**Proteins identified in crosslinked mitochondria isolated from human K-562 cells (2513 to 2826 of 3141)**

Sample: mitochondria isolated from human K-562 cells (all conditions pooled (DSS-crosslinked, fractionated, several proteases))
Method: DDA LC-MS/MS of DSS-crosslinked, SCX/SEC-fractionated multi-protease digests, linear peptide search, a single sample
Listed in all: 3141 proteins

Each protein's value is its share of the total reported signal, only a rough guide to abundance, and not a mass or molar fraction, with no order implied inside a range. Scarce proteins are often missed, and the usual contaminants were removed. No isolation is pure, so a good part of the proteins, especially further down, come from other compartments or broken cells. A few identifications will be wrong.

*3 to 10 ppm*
AGA [known location: lysosome]
ARSB [known location: lysosome and cell surface]
ATP2B3 [known location: cell membrane and presynaptic cell membrane]
BTK [known location: cytoplasm and cell membrane]
C6orf136
CAPRIN1 [known location: cytoplasm and cytoplasmic ribonucleoprotein granule]
CCAR2 [known location: nucleus and cytoplasm]
CDC42BPA [known location: cytoplasm and cell projection]
CSDE1 [known location: cytoplasm and stress granule]
CSNK1G2/CSNK1G3 [known location: cytoplasm and cell cortex]
CTTN [known location: cytoplasm and cytoskeleton]
DDX21 [known location: nucleus and nucleolus]
DHX15 [known location: nucleus and nucleolus]
DMD [known location: cell membrane and sarcolemma]
DNPH1 [known location: cytoplasm and nucleus]
DPP3 [known location: cytoplasm and cytosol]
EIF3E [known location: cytoplasm and nucleus]
EPS15 [known location: cytoplasm and cell membrane]
FARSA [known location: cytoplasm]
FKBP1A [known location: cytoplasm and cytosol]
FUT4 [known location: Golgi]
GOLPH3 [known location: Golgi and mitochondrion]
GXYLT1 [known location: membrane]
H1-5 [known location: nucleus and chromosome]
HAGH [known location: mitochondrion and cytoplasm]
HGH1
HMGCR [known location: endoplasmic reticulum and peroxisome]
HNRNPH3 [known location: nucleus]
HSPA4L [known location: cytoplasm and nucleus]
IDUA [known location: lysosome]
LARS1 [known location: cytoplasm]
MAGEB2
MAP2K7 [known location: nucleus and cytoplasm]
MBTPS1 [known location: endoplasmic reticulum and Golgi]
MGAT4B [known location: Golgi]
MGAT5 [known location: Golgi and secreted]
MIB2 [known location: cytoplasm and endosome]
MIOS [known location: lysosome]
MMAA [known location: mitochondrion and cytoplasm]
PFAS [known location: cytoplasm]
PKN3 [known location: nucleus and cytoplasm]
PRKAR2A [known location: cytoplasm and cell membrane]
PRKAR2B [known location: cytoplasm and cell membrane]
PRKRA [known location: cytoplasm and perinuclear region]
PSMB1 [known location: cytoplasm and nucleus]
PSMB6 [known location: cytoplasm and nucleus]
PSMD3
RBM3 [known location: nucleus and cytoplasm]
RBM39 [known location: nucleus]
RIC8A [known location: cytoplasm and cell cortex]
SEC24B [known location: cytoplasmic vesicle and copii-coated vesicle membrane]
SEMA7A [known location: cell membrane]
SHKBP1 [known location: lysosome]
SLC1A4 [known location: membrane and melanosome]
SNX5 [known location: endosome and early endosome]
SORD [known location: mitochondrion and cell projection]
SPHK2 [known location: cytoplasm and nucleus]
SPRY4 [known location: cytoplasm and cell projection]
ST6GALNAC1 [known location: Golgi]
TAP1 [known location: endoplasmic reticulum]
UFM1 [known location: nucleus and cytoplasm]
VMP1 [known location: endoplasmic reticulum and cell membrane]
VTA1 [known location: cytoplasm and endosome membrane]
WDR48 [known location: nucleus and cytoplasm]

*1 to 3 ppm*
AASDHPPT [known location: cytoplasm and cytosol]
ABCF2
ACTR3 [known location: cytoplasm and cytoskeleton]
ACY1 [known location: cytoplasm]
ADAR [known location: cytoplasm and nucleus]
AGPAT3 [known location: endoplasmic reticulum and nucleus]
AIMP2 [known location: cytoplasm and cytosol]
ALDH1L1 [known location: cytoplasm and cytosol]
ALDH1L2 [known location: mitochondrion]
AMACR [known location: peroxisome and mitochondrion]
ANKHD1/ANKRD17 [known location: cytoplasm]
ANKRD27 [known location: early endosome and late endosome]
ANO6 [known location: cell membrane]
ANP32B [known location: nucleus and cytoplasm]
ANXA4 [known location: zymogen granule membrane]
AP3B1 [known location: cytoplasmic vesicle and clathrin-coated vesicle membrane]
AP3M1 [known location: Golgi and cytoplasmic vesicle membrane]
ARMC6
ARRB1 [known location: cytoplasm and nucleus]
ARV1 [known location: endoplasmic reticulum]
ATP13A3 [known location: recycling endosome membrane and early endosome membrane]
ATP1B2 [known location: cell membrane]
B3GALT6 [known location: Golgi]
BAD [known location: mitochondrion and cytoplasm]
BAZ1B [known location: nucleus]
BBC3 [known location: mitochondrion]
BIRC6 [known location: Golgi and endosome]
BLTP2 [known location: cell membrane and endoplasmic reticulum]
BLVRA [known location: cytoplasm and cytosol]
BOLA1 [known location: mitochondrion]
BRI3BP [known location: mitochondrion]
C2CD5 [known location: cytoplasmic vesicle membrane and cytoplasm]
C3orf33 [known location: membrane and secreted]
CAP1 [known location: cell membrane]
CAPNS1 [known location: cytoplasm and cell membrane]
CARM1 [known location: nucleus and cytoplasm]
CCDC69 [known location: cytoplasm and cytoskeleton]
CCNB1 [known location: cytoplasm and nucleus]
CD33 [known location: cell membrane and peroxisome]
CD36 [known location: cell membrane and membrane raft]
CD80 [known location: cell membrane]
CDCP1 [known location: cell membrane and secreted]
CDK5 [known location: cytoplasm and nucleus]
CDK5RAP3 [known location: endoplasmic reticulum and cytoplasm]
CEP170 [known location: cytoplasm and cytoskeleton]
CERCAM [known location: endoplasmic reticulum]
CERS6 [known location: endoplasmic reticulum]
CFH [known location: secreted]
CLASP1 [known location: cytoplasm and cytoskeleton]
CLCN6 [known location: late endosome membrane]
CMIP [known location: nucleus and cytoplasm]
CNNM4 [known location: cell membrane]
COPB2 [known location: cytoplasm and cytosol]
COQ10B [known location: mitochondrion]
COX16 [known location: mitochondrion]
CRELD2 [known location: endoplasmic reticulum]
CRK [known location: cytoplasm and cell membrane]
CSNK2A3/CSNK2A1
CTDSP1 [known location: nucleus]
CTDSPL [known location: nucleus]
DAG1 [known location: secreted and extracellular space]
DAZAP1 [known location: cytoplasm and nucleus]
DGAT1 [known location: endoplasmic reticulum]
DIAPH1 [known location: cell membrane and cell projection]
DIS3L2 [known location: cytoplasm and p-body]
DMAC2L [known location: mitochondrion]
DMTN [known location: cytoplasm and cytosol]
DNAH17 [known location: cytoplasm and cytoskeleton]
DNAJC14 [known location: endoplasmic reticulum]
DOCK9 [known location: endomembrane system]
EIF1AX/EIF1AY [known location: cytoplasm]
EIF2A
EIF2AK2 [known location: cytoplasm and nucleus]
EIF2S2 [known location: cytoplasm and cytosol]
EIF4A3 [known location: nucleus and cytoplasm]
ELOC [known location: nucleus]
ENDOG [known location: mitochondrion]
EPS15L1 [known location: cell membrane and nucleus]
ERN1 [known location: endoplasmic reticulum]
ETFRF1 [known location: mitochondrion]
FABP5/FABP5P3 [known location: cytoplasm and nucleus]
FAM234B [known location: membrane and Golgi]
FAM3A [known location: secreted]
FBXL20 [known location: cytoplasm]
FCHO2 [known location: membrane and clathrin-coated pit]
FKBP3 [known location: nucleus]
FRMD8 [known location: cytoplasm and cytosol]
GABARAPL2 [known location: cytoplasmic vesicle and autophagosome]
GAL [known location: secreted]
GAPVD1 [known location: membrane and endosome]
GIGYF2
GMPS [known location: cytoplasm and cytosol]
GNPTAB [known location: Golgi]
GOLM2 [known location: membrane]
GPR89A/GPR89B [known location: Golgi]
GPRC5B [known location: cell membrane and cytoplasmic vesicle membrane]
GRWD1 [known location: nucleus and nucleolus]
GSK3A
HAT1 [known location: nucleus and mitochondrion]
HECTD3 [known location: cytoplasm and perinuclear region]
HECTD4 [known location: membrane]
HMGN2P46
HSD17B7 [known location: endoplasmic reticulum]
HYCC1 [known location: cytoplasm and cytosol]
HYCC2 [known location: cytoplasm and cytosol]
IGFBP4 [known location: secreted]
INPP5K [known location: endoplasmic reticulum and cytoplasm]
IQGAP3
IQSEC1 [known location: cytoplasm and nucleus]
ITSN2 [known location: cytoplasm]
JAK1 [known location: endomembrane system]
KIF2A [known location: cytoplasm and cytoskeleton]
KIF2C [known location: cytoplasm and cytoskeleton]
LANCL1 [known location: cytoplasm and cell membrane]
LIMA1 [known location: cytoplasm and cell junction]
LLGL2 [known location: cytoplasm]
LMBR1L [known location: cell membrane and endoplasmic reticulum]
LMTK2 [known location: membrane]
LPCAT4 [known location: endoplasmic reticulum]
LPIN1 [known location: cytoplasm and cytosol]
LUZP1 [known location: cytoplasm and cytoskeleton]
LYL1 [known location: nucleus]
MAP4 [known location: cytoplasm and cytoskeleton]
MARK2 [known location: cell membrane and cytoplasm]
MCAM [known location: membrane]
MCM6 [known location: nucleus and chromosome]
MCOLN1 [known location: late endosome membrane and lysosome]
MFSD10 [known location: nucleus and cell membrane]
MFSD6 [known location: membrane]
MICB [known location: cell membrane]
MIEF2 [known location: mitochondrion]
MITD1 [known location: late endosome membrane and midbody]
MLF2 [known location: cytoplasm and nucleus]
MPDZ [known location: cell membrane and apical cell membrane]
MPG [known location: cytoplasm and mitochondrion]
MSH2 [known location: nucleus and chromosome]
MSRA [known location: mitochondrion and cytoplasm]
NAA15 [known location: cytoplasm and nucleus]
NAMPT [known location: nucleus and cytoplasm]
NCEH1 [known location: cell membrane and microsome]
NOB1 [known location: nucleus]
NOL6 [known location: nucleus and nucleolus]
NONO [known location: nucleus and nucleolus]
NOP56 [known location: nucleus and nucleolus]
NR2F6/RXRA/RXRG/… [known location: nucleus]
NUMB [known location: cell membrane and endosome membrane]
ODAD1 [known location: cytoplasm and cytoskeleton]
ODF2 [known location: cytoplasm and cytoskeleton]
PACSIN2 [known location: cytoplasm and cytoskeleton]
PDZD8 [known location: endoplasmic reticulum]
PEX5 [known location: cytoplasm and cytosol]
PFKL [known location: cytoplasm]
PGAM4/PGAM1
PHPT1 [known location: cytoplasm]
PIGW [known location: endoplasmic reticulum]
PITHD1 [known location: cytoplasm]
PLXNB1 [known location: cell membrane and secreted]
PODXL2 [known location: membrane]
PPDPF
PPP1R14B [known location: cytoplasm]
PPP6R1 [known location: cytoplasm]
PRPF8 [known location: nucleus]
PSMA2 [known location: cytoplasm and nucleus]
PSMB7 [known location: cytoplasm and nucleus]
PSMC1 [known location: cytoplasm and nucleus]
PSMC5 [known location: cytoplasm and nucleus]
PSMD4
PSMD6
PSME2
PTBP3
QKI [known location: nucleus and cytoplasm]
RAD23B [known location: nucleus and cytoplasm]
RALY [known location: nucleus]
RBBP7/RBBP4 [known location: nucleus]
RBM4 [known location: nucleus and nucleolus]
RBMX/RBMXL1 [known location: nucleus]
REEP5 [known location: endoplasmic reticulum and sarcoplasmic reticulum membrane]
RELN [known location: secreted and extracellular space]
RNF213 [known location: cytoplasm and cytosol]
RNF40 [known location: nucleus]
RNH1 [known location: cytoplasm and nucleus]
ROCK1 [known location: cytoplasm and cytoskeleton]
RPL11 [known location: nucleus and nucleolus]
RRM1 [known location: cytoplasm]
RTL8C
S100A11 [known location: cytoplasm and nucleus]
SAE1 [known location: nucleus]
SCPEP1 [known location: secreted]
SEC24C [known location: cytoplasmic vesicle and copii-coated vesicle membrane]
SETD9
SGTA [known location: cytoplasm and nucleus]
SH3BGRL [known location: cytoplasm and cytosol]
SH3GLB1 [known location: cytoplasm and Golgi]
SIKE1 [known location: cytoplasm]
SKP1
SLC19A1 [known location: cell membrane and apical cell membrane]
SLC38A9 [known location: lysosome and late endosome membrane]
SLC45A4 [known location: membrane]
SLC6A19 [known location: cell membrane and apical cell membrane]
SLC6A8 [known location: cell membrane and apical cell membrane]
SMIM8 [known location: membrane]
SNX12 [known location: membrane]
SOD3 [known location: secreted and extracellular space]
SORBS1 [known location: cell junction and adherens junction]
SRSF5 [known location: nucleus]
SSB [known location: nucleus]
ST3GAL2 [known location: Golgi and secreted]
STEAP3 [known location: endosome membrane]
STRAP [known location: cytoplasm and nucleus]
STRIP1 [known location: cytoplasm]
STX10 [known location: Golgi]
TBC1D24 [known location: cell membrane and cytoplasm]
TFG [known location: endoplasmic reticulum]
TGFBR1 [known location: cell membrane and cell junction]
THOP1 [known location: cytoplasm]
TIMM8B [known location: mitochondrion]
TK1 [known location: cytoplasm]
TMED3 [known location: endoplasmic reticulum and Golgi]
TMEM141 [known location: membrane]
TMEM143 [known location: membrane]
TMEM59 [known location: late endosome membrane and lysosome]
TNFRSF8 [known location: cell membrane and cytoplasm]
TOP2A [known location: cytoplasm and nucleus]
TRAPPC9 [known location: Golgi and endoplasmic reticulum]
TSR1 [known location: nucleus and nucleolus]
TTC7B [known location: cytoplasm and cytosol]
TTLL12 [known location: cytoplasm and midbody]
TUBA4A [known location: cytoplasm and cytoskeleton]
TUBG2/TUBG1 [known location: cytoplasm and cytoskeleton]
TXLNA
TXNIP [known location: cytoplasm and nucleus]
U2AF2 [known location: nucleus]
UBAC1 [known location: cytoplasm]
UBAP2L [known location: nucleus and chromosome]
UBR4 [known location: cytoplasm and cytoskeleton]
UBXN1 [known location: cytoplasm]
UCP2 [known location: mitochondrion]
UGT8 [known location: membrane and endoplasmic reticulum]
UNC13D [known location: cytoplasm and membrane]
USO1 [known location: cytoplasm and cytosol]
USP15 [known location: cytoplasm and nucleus]
USP7 [known location: nucleus and cytoplasm]
USP9X/USP9Y [known location: cytoplasm and cytosol]
VAC14 [known location: endosome membrane and microsome membrane]
VWA1 [known location: secreted and extracellular space]
WASHC2A/WASHC2C [known location: early endosome membrane and cell membrane]
WDR20 [known location: cytoplasm and nucleus]
WDR45B [known location: preautophagosomal structure and lysosome]
XK [known location: endoplasmic reticulum]
ZDHHC6 [known location: endoplasmic reticulum]